== A-kinase anchor protein 5 (Akap5) in Rattus norvegicus ==

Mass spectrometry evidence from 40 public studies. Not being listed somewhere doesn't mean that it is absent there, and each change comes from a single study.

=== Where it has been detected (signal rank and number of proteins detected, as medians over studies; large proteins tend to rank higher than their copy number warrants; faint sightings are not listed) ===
nucleus accumbens  #290 of 5900 (2 studies, 270 to 310)
R28 cells  #500 of 4200 (1 study)
medial prefrontal cortex  #550 of 4500 (1 study)
lateral septum  #510 of 3800 (1 study)
lung  #820 of 5100 (3 studies, 640 to 1100)
medial amygdala  #830 of 4500 (1 study)
frontal cortex  #1100 of 5800 (2 studies, 730 to 1400)
cerebral cortex  #920 of 3900 (1 study)
neocortex  #850 of 3300 (1 study)
visual cortex  #660 of 1900 (1 study)
hippocampus  #1000 of 4200 (10 studies, middle half 830 to 1200)
brain  #1100 of 3300 (5 studies, 650 to 1900)
liver  #1900 of 3400 (4 studies, 1700 to 4700)
cardiomyocytes  #2500 of 5500 (1 study)
cortical neurons  #2600 of 4700 (1 study)
spinal cord  #3700 of 6000 (2 studies, 2500 to 4800)
primitive heart tube  #4600 of 7100 (1 study)
neurointermediate lobe of pituitary  #4700 of 7000 (1 study)

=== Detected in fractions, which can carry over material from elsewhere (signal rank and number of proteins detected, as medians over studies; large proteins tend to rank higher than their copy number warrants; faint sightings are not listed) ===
striatum, membranes  #300 of 2400 (1 study)
frontal cortex, synaptosomes  #600 of 6700 (1 study)
hippocampus, synaptoneurosomes  #620 of 3800 (1 study)
cultured neurons, membranes  #500 of 2300 (1 study)

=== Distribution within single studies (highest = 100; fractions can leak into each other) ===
lung 100, brain 62, liver 14
lung 100

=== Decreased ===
right cerebral cortex of adult rats; MCAO with 14 days reperfusion vs sham: 1.6x (n=4)
liver of adult female Wistar rats; pregnancy (day 18 of gestation) vs non-pregnant: 2.2x (n=7)
liver of rats; ZSF1 obese HFpEF vs WKY control: 1.6x (n=5)

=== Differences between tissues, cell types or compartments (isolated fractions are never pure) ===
Rattus norvegicus brain; synaptic vesicle fraction vs synaptosome fraction: 7.8x lower (n=3)
Rattus norvegicus; liver vs brain: 4.4x lower (n=8, technical repeats)
Rattus norvegicus; lung vs kidney: quantified only in lung (n=4)